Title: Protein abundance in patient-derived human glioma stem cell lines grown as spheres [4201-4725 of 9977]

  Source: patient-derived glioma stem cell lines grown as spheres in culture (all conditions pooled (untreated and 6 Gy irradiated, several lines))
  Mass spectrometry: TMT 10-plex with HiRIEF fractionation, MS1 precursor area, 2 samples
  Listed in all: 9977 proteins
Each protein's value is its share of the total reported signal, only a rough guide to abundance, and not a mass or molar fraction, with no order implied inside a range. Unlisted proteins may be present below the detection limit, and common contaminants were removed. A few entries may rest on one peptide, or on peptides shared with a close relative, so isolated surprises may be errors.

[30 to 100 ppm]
gene,protein_name
AAR2,Protein AAR2 homolog
ACADS,"Short-chain specific acyl-CoA dehydrogenase, mitochondrial"
ACTR10,Actin-related protein 10
ACTR1B,Beta-centractin
ADD3,Gamma-adducin
AGO2,Protein argonaute-2
AHCYL2,Adenosylhomocysteinase 3
AKR1C4,Aldo-keto reductase family 1 member C4
ANGEL2,Protein angel homolog 2
ANKRD40,Ankyrin repeat domain-containing protein 40
ANO6,Anoctamin-6
ANP32E,Acidic leucine-rich nuclear phosphoprotein 32 family member E
APOE,Apolipoprotein E
ARAP3,"Arf-GAP with Rho-GAP domain, ANK repeat and PH domain-containing protein 3"
ARB2A,Cotranscriptional regulator ARB2A
ARFIP2,Arfaptin-2
ARHGAP21,Rho GTPase-activating protein 21
ATP1B2,Sodium/potassium-transporting ATPase subunit beta-2
BCAM,Basal cell adhesion molecule
BET1,BET1 homolog
BLOC1S2,Biogenesis of lysosome-related organelles complex 1 subunit 2
BNIP3L,BCL2/adenovirus E1B 19 kDa protein-interacting protein 3-like
BRCC3,Lys-63-specific deubiquitinase BRCC36
BRI3BP,BRI3-binding protein
C2,Complement C2
CARS2,"Probable cysteine--tRNA ligase, mitochondrial"
CBLL1,E3 ubiquitin-protein ligase Hakai
CCDC9,Coiled-coil domain-containing protein 9
CCNT1,Cyclin-T1
CDC123,Translation initiation factor eIF2 assembly protein
CDC26,Anaphase-promoting complex subunit CDC26
CDCA8,Borealin
CENPE,Centromere-associated protein E
CETN3,Centrin-3
CHD1L,Chromodomain-helicase-DNA-binding protein 1-like
CHKA,Choline kinase alpha
CHML,Rab proteins geranylgeranyltransferase component A 2
CKAP2L,Cytoskeleton-associated protein 2-like
COA4,"Cytochrome c oxidase assembly factor 4 homolog, mitochondrial"
COG1,Conserved oligomeric Golgi complex subunit 1
COG2,Conserved oligomeric Golgi complex subunit 2
COG7,Conserved oligomeric Golgi complex subunit 7
COMMD4,COMM domain-containing protein 4
COQ9,"Ubiquinone biosynthesis protein COQ9, mitochondrial"
COX7C,"Cytochrome c oxidase subunit 7C, mitochondrial"
CRACD,Capping protein-inhibiting regulator of actin dynamics
DCC,Netrin receptor DCC
DCHS1,Protocadherin-16
DDB2,DNA damage-binding protein 2
DDX55,ATP-dependent RNA helicase DDX55
DENND2A,DENN domain-containing protein 2A
DENND5B,DENN domain-containing protein 5B
DGKD,Diacylglycerol kinase delta
DMXL2,DmX-like protein 2
DNAJA3,"DnaJ homolog subfamily A member 3, mitochondrial"
DNM2,Dynamin-2
EPB41L3,Band 4.1-like protein 3
EPG5,Ectopic P granules protein 5 homolog
EPM2AIP1,EPM2A-interacting protein 1
EXOC6B,Exocyst complex component 6B
EXOSC3,Exosome complex component RRP40
FABP3,"Fatty acid-binding protein, heart"
FAM118B,Protein FAM118B
FAM133B,Protein FAM133B
FAM210A,Protein FAM210A
FAP,Prolyl endopeptidase FAP
FBLL1,RNA 2'-O-methyltransferase FBLL1
FER,Tyrosine-protein kinase Fer
FLII,Protein flightless-1 homolog
FRMD5,FERM domain-containing protein 5
GALM,Galactose mutarotase
GCLC,Glutamate--cysteine ligase catalytic subunit
GDE1,Glycerophosphodiester phosphodiesterase 1
GHDC,GH3 domain-containing protein
GMPR2,GMP reductase 2
GSK3B,Glycogen synthase kinase-3 beta
HARS2,"Histidine--tRNA ligase, mitochondrial"
HSBP1,Heat shock factor-binding protein 1
IL13RA2,Interleukin-13 receptor subunit alpha-2
ITGA5,Integrin alpha-5
JAKMIP2,Janus kinase and microtubule-interacting protein 2
KCMF1,E3 ubiquitin-protein ligase KCMF1
KDSR,3-ketodihydrosphingosine reductase
KIF3B,Kinesin-like protein KIF3B
KMT2A,Histone-lysine N-methyltransferase 2A
LAMTOR2,Ragulator complex protein LAMTOR2
LARP6,La-related protein 6
LAS1L,Ribosomal biogenesis protein LAS1L
LMAN2L,VIP36-like protein
LPL,Lipoprotein lipase
MAN1B1,"Endoplasmic reticulum mannosyl-oligosaccharide 1,2-alpha-mannosidase"
MAOA,Amine oxidase [flavin-containing] A
MAP4K5,Mitogen-activated protein kinase kinase kinase kinase 5
MARK2,Serine/threonine-protein kinase MARK2
METTL9,Protein-L-histidine N-pros-methyltransferase
MIOS,GATOR2 complex protein MIOS
MOB3A,MOB kinase activator 3A
MRI1,Methylthioribose-1-phosphate isomerase
MRPL23,Large ribosomal subunit protein uL23m
MTERF3,"Transcription termination factor 3, mitochondrial"
NAA35,"N-alpha-acetyltransferase 35, NatC auxiliary subunit"
NAGA,Alpha-N-acetylgalactosaminidase
NCALD,Neurocalcin-delta
NCAM2,Neural cell adhesion molecule 2
NDUFA13,NADH dehydrogenase [ubiquinone] 1 alpha subcomplex subunit 13
NDUFB8,"NADH dehydrogenase [ubiquinone] 1 beta subcomplex subunit 8, mitochondrial"
NEDD4,E3 ubiquitin-protein ligase NEDD4
NTPCR,Cancer-related nucleoside-triphosphatase
NUDT3,Diphosphoinositol polyphosphate phosphohydrolase 1
NXN,Nucleoredoxin
OFD1,Centriole and centriolar satellite protein OFD1
OLIG1,Oligodendrocyte transcription factor 1
PARG,Poly(ADP-ribose) glycohydrolase
PGGT1B,Geranylgeranyl transferase type-1 subunit beta
PHKG2,"Phosphorylase b kinase gamma catalytic chain, liver/testis isoform"
PI4KB,Phosphatidylinositol 4-kinase beta
PIK3CB,"Phosphatidylinositol 4,5-bisphosphate 3-kinase catalytic subunit beta isoform"
PLXNA2,Plexin-A2
PMS1,PMS1 protein homolog 1
PNPLA6,Patatin-like phospholipase domain-containing protein 6
POLR1C,DNA-directed RNA polymerases I and III subunit RPAC1
POLR1D,DNA-directed RNA polymerases I and III subunit RPAC2
POLR1F,DNA-directed RNA polymerase I subunit RPA43
POLR3A,DNA-directed RNA polymerase III subunit RPC1
PREB,Guanine nucleotide-exchange factor SEC12
PTPN13,Tyrosine-protein phosphatase non-receptor type 13
RAB30,Ras-related protein Rab-30
RANBP9,Ran-binding protein 9
RAPGEF6,Rap guanine nucleotide exchange factor 6
RASA1,Ras GTPase-activating protein 1
RBPJ,Recombining binding protein suppressor of hairless
RHOT1,Mitochondrial Rho GTPase 1
RNF13,E3 ubiquitin-protein ligase RNF13
RP9,Retinitis pigmentosa 9 protein
RPP38,Ribonuclease P protein subunit p38
RPP40,Ribonuclease P protein subunit p40
RPS19BP1,Active regulator of SIRT1
RRAGC,Ras-related GTP-binding protein C
SAMD4B,Protein Smaug homolog 2
SCAMP4,Secretory carrier-associated membrane protein 4
SDF2,Stromal cell-derived factor 2
SERPINE2,Glia-derived nexin
SERPING1,Plasma protease C1 inhibitor
SHOC2,Leucine-rich repeat protein SHOC-2
SLC39A1,Zinc transporter ZIP1
SLC39A6,Zinc transporter ZIP6
SLU7,Pre-mRNA-splicing factor SLU7
SMARCA1,SWI/SNF-related matrix-associated actin-dependent regulator of chromatin subfamily A member 1
SMARCD2,SWI/SNF-related matrix-associated actin-dependent regulator of chromatin subfamily D member 2
SNIP1,Smad nuclear-interacting protein 1
SNX29,Sorting nexin-29
SOWAHC,Ankyrin repeat domain-containing protein SOWAHC
SPA17,Sperm surface protein Sp17
SPC24,Kinetochore protein Spc24
SRR,Serine racemase
STX10,Syntaxin-10
SYNJ2,Synaptojanin-2
TAB1,TGF-beta-activated kinase 1 and MAP3K7-binding protein 1
TAF4,Transcription initiation factor TFIID subunit 4
TCEAL1,Transcription elongation factor A protein-like 1
TDP1,Tyrosyl-DNA phosphodiesterase 1
TDRD3,Tudor domain-containing protein 3
TFB1M,"Dimethyladenosine transferase 1, mitochondrial"
TGFB1I1,Transforming growth factor beta-1-induced transcript 1 protein
TM7SF2,Delta(14)-sterol reductase TM7SF2
TMEM11,"Transmembrane protein 11, mitochondrial"
TMEM9B,Transmembrane protein 9B
TP53BP2,Apoptosis-stimulating of p53 protein 2
TRAF6,TNF receptor-associated factor 6
TWNK,Twinkle mtDNA helicase
TXNRD2,"Thioredoxin reductase 2, mitochondrial"
UBXN2B,UBX domain-containing protein 2B
UQCC2,Ubiquinol-cytochrome c reductase complex assembly factor 2
USP13,Ubiquitin carboxyl-terminal hydrolase 13
USP16,Ubiquitin carboxyl-terminal hydrolase 16
USP54,Ubiquitin carboxyl-terminal hydrolase 54
VPS26C,Vacuolar protein sorting-associated protein 26C
WAC,WW domain-containing adapter protein with coiled-coil
WFS1,Wolframin
ZCCHC3,Zinc finger CCHC domain-containing protein 3
ZEB2,Zinc finger E-box-binding homeobox 2
ZGPAT,Zinc finger CCCH-type with G patch domain-containing protein
ZNF609,Zinc finger protein 609
ZYG11B,Protein zyg-11 homolog B

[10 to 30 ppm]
gene,protein_name
ACAD8,"Isobutyryl-CoA dehydrogenase, mitochondrial"
AFAP1L1,Actin filament-associated protein 1-like 1
AGAP1,"Arf-GAP with GTPase, ANK repeat and PH domain-containing protein 1"
AGPAT3,1-acyl-sn-glycerol-3-phosphate acyltransferase gamma
ALG6,"Dolichyl pyrophosphate Man9GlcNAc2 alpha-1,3-glucosyltransferase"
ALKBH5,RNA demethylase ALKBH5
ALS2,Alsin
ANKFY1,Rabankyrin-5
ANKHD1,Ankyrin repeat and KH domain-containing protein 1
ARFGEF2,Brefeldin A-inhibited guanine nucleotide-exchange protein 2
ARFGEF3,Brefeldin A-inhibited guanine nucleotide-exchange protein 3
ARHGAP18,Rho GTPase-activating protein 18
ARID1B,AT-rich interactive domain-containing protein 1B
ARRB2,Beta-arrestin-2
ATF2,Cyclic AMP-dependent transcription factor ATF-2
ATG9A,Autophagy-related protein 9A
ATM,Serine-protein kinase ATM
ATP7A,Copper-transporting ATPase 1
ATPAF1,ATP synthase mitochondrial F1 complex assembly factor 1
ATRN,Attractin
ATXN3,Ataxin-3
BAG4,BAG family molecular chaperone regulator 4
BORCS5,BLOC-1-related complex subunit 5
C1orf167,Uncharacterized protein C1orf167
C1orf52,UPF0690 protein C1orf52
C2CD5,C2 domain-containing protein 5
C9orf72,Guanine nucleotide exchange factor C9orf72
CADPS,Calcium-dependent secretion activator 1
CCDC51,Mitochondrial potassium channel
CCDC90B,"Coiled-coil domain-containing protein 90B, mitochondrial"
CD70,CD70 antigen
CD99L2,CD99 antigen-like protein 2
CDC34,Ubiquitin-conjugating enzyme E2 R1
CDC37L1,Hsp90 co-chaperone Cdc37-like 1
CDKN1B,Cyclin-dependent kinase inhibitor 1B
CENPH,Centromere protein H
CEP55,Centrosomal protein of 55 kDa
CEP89,Centrosomal protein of 89 kDa
CFAP20,Cilia- and flagella-associated protein 20
CHAF1A,Chromatin assembly factor 1 subunit A
CHEK1,Serine/threonine-protein kinase Chk1
CHEK2,Serine/threonine-protein kinase Chk2
CHMP1A,Charged multivesicular body protein 1a
CHST14,Carbohydrate sulfotransferase 14
CHST3,Carbohydrate sulfotransferase 3
CHUK,Inhibitor of nuclear factor kappa-B kinase subunit alpha
CLCN4,H(+)/Cl(-) exchange transporter 4
CLK3,Dual specificity protein kinase CLK3
CNN2,Calponin-2
CNOT7,CCR4-NOT transcription complex subunit 7
COASY,Bifunctional coenzyme A synthase
COBL,Protein cordon-bleu
COG3,Conserved oligomeric Golgi complex subunit 3
COX7B,"Cytochrome c oxidase subunit 7B, mitochondrial"
CPVL,Probable serine carboxypeptidase CPVL
CRTC1,CREB-regulated transcription coactivator 1
CRYBG3,Very large A-kinase anchor protein
CSPP1,Centrosome and spindle pole-associated protein 1
CUEDC2,CUE domain-containing protein 2
CUX1,Homeobox protein cut-like 1
CWF19L2,CWF19-like protein 2
DBF4,Protein DBF4 homolog A
DCXR,L-xylulose reductase
DDR1,Epithelial discoidin domain-containing receptor 1
DENND4C,DENN domain-containing protein 4C
DHRS7B,Dehydrogenase/reductase SDR family member 7B
DHX40,Probable ATP-dependent RNA helicase DHX40
DMAC1,Distal membrane-arm assembly complex protein 1
DMGDH,"Dimethylglycine dehydrogenase, mitochondrial"
DNAJB12,DnaJ homolog subfamily B member 12
DNAJC1,DnaJ homolog subfamily C member 1
DNAJC22,DnaJ homolog subfamily C member 22
DOCK6,Dedicator of cytokinesis protein 6
DPF3,Zinc finger protein DPF3
DPH1,2-(3-amino-3-carboxypropyl)histidine synthase subunit 1
DTNA,Dystrobrevin alpha
DTNBP1,Dysbindin
DVL2,Segment polarity protein dishevelled homolog DVL-2
DZIP3,E3 ubiquitin-protein ligase DZIP3
EFHC1,EF-hand domain-containing protein 1
ELF1,ETS-related transcription factor Elf-1
EP300,Histone acetyltransferase p300
ERCC4,DNA repair endonuclease XPF
ERGIC2,Endoplasmic reticulum-Golgi intermediate compartment protein 2
ESS2,Splicing factor ESS-2 homolog
ETHE1,"Persulfide dioxygenase ETHE1, mitochondrial"
FAM111A,Serine protease FAM111A
FAM169A,Soluble lamin-associated protein of 75 kDa
FBXL18,F-box/LRR-repeat protein 18
FBXO22,F-box only protein 22
FEZ1,Fasciculation and elongation protein zeta-1
FITM2,Acyl-coenzyme A diphosphatase FITM2
FLNB,Filamin-B
FMNL3,Formin-like protein 3
FNBP4,Formin-binding protein 4
FOCAD,Focadhesin
FPGT,Fucose-1-phosphate guanylyltransferase
FZD6,Frizzled-6
GATD1,Glutamine amidotransferase-like class 1 domain-containing protein 1
GDAP2,Ganglioside-induced differentiation-associated protein 2
GINS1,DNA replication complex GINS protein PSF1
GLE1,mRNA export factor GLE1
GMDS,"GDP-mannose 4,6 dehydratase"
GOLPH3,Golgi phosphoprotein 3
GPATCH4,G patch domain-containing protein 4
GPD1,"Glycerol-3-phosphate dehydrogenase [NAD(+)], cytoplasmic"
GRPEL2,"GrpE protein homolog 2, mitochondrial"
GSK3A,Glycogen synthase kinase-3 alpha
GSTT2,Glutathione S-transferase theta-2
GTF2A1,Transcription initiation factor IIA subunit 1
GULP1,PTB domain-containing engulfment adapter protein 1
GYG1,Glycogenin-1
HABP4,Intracellular hyaluronan-binding protein 4
HAUS3,HAUS augmin-like complex subunit 3
HERC4,Probable E3 ubiquitin-protein ligase HERC4
HNMT,Histamine N-methyltransferase
HS2ST1,Heparan sulfate 2-O-sulfotransferase 1
IFT122,Intraflagellar transport protein 122 homolog
INCENP,Inner centromere protein
INTS10,Integrator complex subunit 10
INTS4,Integrator complex subunit 4
IQSEC1,IQ motif and SEC7 domain-containing protein 1
ITGA4,Integrin alpha-4
ITGB2,Integrin beta-2
ITGB3,Integrin beta-3
ITPR1,"Inositol 1,4,5-trisphosphate-gated calcium channel ITPR1"
JAM2,Junctional adhesion molecule B
KAT14,Cysteine-rich protein 2-binding protein
KATNAL1,Katanin p60 ATPase-containing subunit A-like 1
KCTD5,BTB/POZ domain-containing protein KCTD5
KDM4D,Lysine-specific demethylase 4D
KDM5A,Lysine-specific demethylase 5A
KHDC4,KH homology domain-containing protein 4
KIAA1549,UPF0606 protein KIAA1549
KIF22,Kinesin-like protein KIF22
KTI12,Protein KTI12 homolog
KYAT1,Kynurenine--oxoglutarate transaminase 1
LCLAT1,Lysocardiolipin acyltransferase 1
LCMT1,Leucine carboxyl methyltransferase 1
LIX1L,LIX1-like protein
LMF2,Lipase maturation factor 2
LRCH3,DISP complex protein LRCH3
LRRC57,Leucine-rich repeat-containing protein 57
MAN2A1,Alpha-mannosidase 2
MAP3K7,Mitogen-activated protein kinase kinase kinase 7
MAP4K4,Mitogen-activated protein kinase kinase kinase kinase 4
MAPK7,Mitogen-activated protein kinase 7
MAPRE3,Microtubule-associated protein RP/EB family member 3
MARCHF5,E3 ubiquitin-protein ligase MARCHF5
MAT2B,Methionine adenosyltransferase 2 subunit beta
MAX,Protein max
MBD1,Methyl-CpG-binding domain protein 1
MED17,Mediator of RNA polymerase II transcription subunit 17
MED19,Mediator of RNA polymerase II transcription subunit 19
MED23,Mediator of RNA polymerase II transcription subunit 23
MERTK,Tyrosine-protein kinase Mer
METTL1,tRNA (guanine-N(7)-)-methyltransferase
MFSD10,Major facilitator superfamily domain-containing protein 10
MINDY3,Ubiquitin carboxyl-terminal hydrolase MINDY-3
MNAT1,CDK-activating kinase assembly factor MAT1
MOCS3,Adenylyltransferase and sulfurtransferase MOCS3
MRPL14,Large ribosomal subunit protein uL14m
MRPL32,Large ribosomal subunit protein bL32m
MRPL55,Large ribosomal subunit protein mL55
MRPS11,Small ribosomal subunit protein uS11m
MRPS18C,Small ribosomal subunit protein bS18m
MTHFS,5-formyltetrahydrofolate cyclo-ligase
MTIF3,"Translation initiation factor IF-3, mitochondrial"
MTURN,Maturin
MYO1E,Unconventional myosin-Ie
MYO9A,Unconventional myosin-IXa
NCAPD3,Condensin-2 complex subunit D3
NDUFA8,NADH dehydrogenase [ubiquinone] 1 alpha subcomplex subunit 8
NDUFAF7,"Protein arginine methyltransferase NDUFAF7, mitochondrial"
NEDD1,Protein NEDD1
NFKBIB,NF-kappa-B inhibitor beta
NFRKB,Nuclear factor related to kappa-B-binding protein
NGEF,Ephexin-1
NIP7,60S ribosome subunit biogenesis protein NIP7 homolog
NISCH,Nischarin
NKIRAS2,NF-kappa-B inhibitor-interacting Ras-like protein 2
NOL8,Nucleolar protein 8
NOP14,Nucleolar protein 14
NOP53,Ribosome biogenesis protein NOP53
NSD3,Histone-lysine N-methyltransferase NSD3
NSMCE1,Non-structural maintenance of chromosomes element 1 homolog
NSRP1,Nuclear speckle splicing regulatory protein 1
NUBPL,Iron-sulfur cluster transfer protein NUBPL
NUDT2,Bis(5'-nucleosyl)-tetraphosphatase [asymmetrical]
NUP35,Nucleoporin NUP35
NUP58,Nucleoporin p58/p45
OBI1,ORC ubiquitin ligase 1
OCRL,Inositol polyphosphate 5-phosphatase OCRL
OGFOD2,2-oxoglutarate and iron-dependent oxygenase domain-containing protein 2
OSTM1,Osteopetrosis-associated transmembrane protein 1
P2RX7,P2X purinoceptor 7
P3H3,Prolyl 3-hydroxylase 3
PARL,"Presenilin-associated rhomboid-like protein, mitochondrial"
PATL1,Protein PAT1 homolog 1
PCDHGA7,Protocadherin gamma-A7
PDE1C,"Dual specificity calcium/calmodulin-dependent 3',5'-cyclic nucleotide phosphodiesterase 1C"
PDRG1,p53 and DNA damage-regulated protein 1
PEAK1,Inactive tyrosine-protein kinase PEAK1
PEX11B,Peroxisomal membrane protein 11B
PFKFB4,"6-phosphofructo-2-kinase/fructose-2,6-bisphosphatase 4"
PHF10,PHD finger protein 10
PHKB,Phosphorylase b kinase regulatory subunit beta
PIBF1,Progesterone-induced-blocking factor 1
PIP4K2A,Phosphatidylinositol 5-phosphate 4-kinase type-2 alpha
PIP4P1,"Type 1 phosphatidylinositol 4,5-bisphosphate 4-phosphatase"
PLPP3,Phospholipid phosphatase 3
PNKP,Bifunctional polynucleotide phosphatase/kinase
POC5,Centrosomal protein POC5
POLR3B,DNA-directed RNA polymerase III subunit RPC2
POMK,Protein O-mannose kinase
PPFIBP1,Liprin-beta-1
PPIL2,RING-type E3 ubiquitin-protein ligase PPIL2
PPM1L,Protein phosphatase 1L
PRUNE1,Exopolyphosphatase PRUNE1
PSMG2,Proteasome assembly chaperone 2
PTDSS2,Phosphatidylserine synthase 2
PTGR3,Prostaglandin reductase 3
PTS,6-pyruvoyl tetrahydrobiopterin synthase
QSER1,Glutamine and serine-rich protein 1
QTRT1,Queuine tRNA-ribosyltransferase catalytic subunit 1
RAB11FIP2,Rab11 family-interacting protein 2
RAB21,Ras-related protein Rab-21
RAB39B,Ras-related protein Rab-39B
RABGAP1L,Rab GTPase-activating protein 1-like
RALGAPA2,Ral GTPase-activating protein subunit alpha-2
RAMAC,RNA guanine-N7 methyltransferase activating subunit
RASSF2,Ras association domain-containing protein 2
RBBP8,DNA endonuclease RBBP8
RBM10,RNA-binding protein 10
RBPMS,RNA-binding protein with multiple splicing
RCC1L,RCC1-like G exchanging factor-like protein
RETREG3,Reticulophagy regulator 3
REXO1,RNA exonuclease 1 homolog
RFTN1,Raftlin
RHOC,Rho-related GTP-binding protein RhoC
RMC1,Regulator of MON1-CCZ1 complex
RNF114,E3 ubiquitin-protein ligase RNF114
RNF14,E3 ubiquitin-protein ligase RNF14
RNF17,RING finger protein 17
RNF181,E3 ubiquitin-protein ligase RNF181
RPAIN,RPA-interacting protein
RPH3A,Rabphilin-3A
RRAS2,Ras-related protein R-Ras2
RRP8,Ribosomal RNA-processing protein 8
SALL1,Sal-like protein 1
SARDH,"Sarcosine dehydrogenase, mitochondrial"
SCAF1,"Splicing factor, arginine/serine-rich 19"
SCRN3,Secernin-3
SDC2,Syndecan-2
SEC13,Protein SEC13 homolog
SEC22A,Vesicle-trafficking protein SEC22a
SELENBP1,Methanethiol oxidase
SENP1,Sentrin-specific protease 1
SENP3,Sentrin-specific protease 3
SERPINB8,Serpin B8
SETD7,Histone-lysine N-methyltransferase SETD7
SIRT1,NAD-dependent protein deacetylase sirtuin-1
SKA3,Spindle and kinetochore-associated protein 3
SLC12A4,Solute carrier family 12 member 4
SLC27A3,Long-chain fatty acid transport protein 3
SLC35F6,Solute carrier family 35 member F6
SLC38A10,Solute carrier family 38 member 10
SLC38A2,Sodium-coupled neutral amino acid symporter 2
SLFN11,Schlafen family member 11
SLX9,Ribosome biogenesis protein SLX9 homolog
SMAD2,Mothers against decapentaplegic homolog 2
SMARCD3,SWI/SNF-related matrix-associated actin-dependent regulator of chromatin subfamily D member 3
SMG9,Nonsense-mediated mRNA decay factor SMG9
SNCA,Alpha-synuclein
SNTB2,Beta-2-syntrophin
SNX32,Sorting nexin-32
SPATA6,Spermatogenesis-associated protein 6
SPECC1L,Cytospin-A
SPG21,Maspardin
SRA1,Steroid receptor RNA activator 1
SRGAP3,SLIT-ROBO Rho GTPase-activating protein 3
STAT2,Signal transducer and activator of transcription 2
STK3,Serine/threonine-protein kinase 3
STRBP,Spermatid perinuclear RNA-binding protein
SUDS3,Sin3 histone deacetylase corepressor complex component SDS3
SYPL1,Synaptophysin-like protein 1
TACC1,Transforming acidic coiled-coil-containing protein 1
TADA2A,Transcriptional adapter 2-alpha
TANC2,Protein TANC2
TBPL1,TATA box-binding protein-like 1
TCF7L2,Transcription factor 7-like 2
TDRD7,Tudor domain-containing protein 7
TET2,Methylcytosine dioxygenase TET2
THEM6,Protein THEM6
TIMELESS,Protein timeless homolog
TIMM22,Mitochondrial import inner membrane translocase subunit Tim22
TIMM8A,Mitochondrial import inner membrane translocase subunit Tim8 A
TMCO3,Transmembrane and coiled-coil domain-containing protein 3
TMEM164,Transmembrane protein 164
TMLHE,"Trimethyllysine dioxygenase, mitochondrial"
TMX2,Thioredoxin-related transmembrane protein 2
TNFRSF21,Tumor necrosis factor receptor superfamily member 21
TNIP1,TNFAIP3-interacting protein 1
TOR1B,Torsin-1B
TRIM9,E3 ubiquitin-protein ligase TRIM9
TRIP4,Activating signal cointegrator 1
TRMT61A,tRNA (adenine(58)-N(1))-methyltransferase catalytic subunit TRMT61A
TRRAP,Transformation/transcription domain-associated protein
TTC27,Tetratricopeptide repeat protein 27
TTC4,Tetratricopeptide repeat protein 4
TUSC3,Dolichyl-diphosphooligosaccharide--protein glycosyltransferase subunit TUSC3
UBAC2,Ubiquitin-associated domain-containing protein 2
UBAP1,Ubiquitin-associated protein 1
UBE2L6,Ubiquitin/ISG15-conjugating enzyme E2 L6
UBE2R2,Ubiquitin-conjugating enzyme E2 R2
UBOX5,RING finger protein 37
UBTD1,Ubiquitin domain-containing protein 1
UCK1,Uridine-cytidine kinase 1
UCK2,Uridine-cytidine kinase 2
URM1,Ubiquitin-related modifier 1
UTP11,Probable U3 small nucleolar RNA-associated protein 11
VEZF1,Vascular endothelial zinc finger 1
VPS28,Vacuolar protein sorting-associated protein 28 homolog
VPS51,Vacuolar protein sorting-associated protein 51 homolog
WASH3P,Putative WAS protein family homolog 3
WDCP,WD repeat and coiled-coil-containing protein
WDR24,GATOR2 complex protein WDR24
WDR89,WD repeat-containing protein 89
WRNIP1,ATPase WRNIP1
XIAP,E3 ubiquitin-protein ligase XIAP
YBEY,Endoribonuclease YbeY
ZCCHC17,Zinc finger CCHC domain-containing protein 17
ZCCHC8,Zinc finger CCHC domain-containing protein 8
ZFP36L2,mRNA decay activator protein ZFP36L2
ZFYVE9,Zinc finger FYVE domain-containing protein 9
ZNF148,Zinc finger protein 148
ZNF219,Zinc finger protein 219
ZNF277,Zinc finger protein 277
ZNF346,Zinc finger protein 346
ZNF593,Zinc finger protein 593
ZNF771,Zinc finger protein 771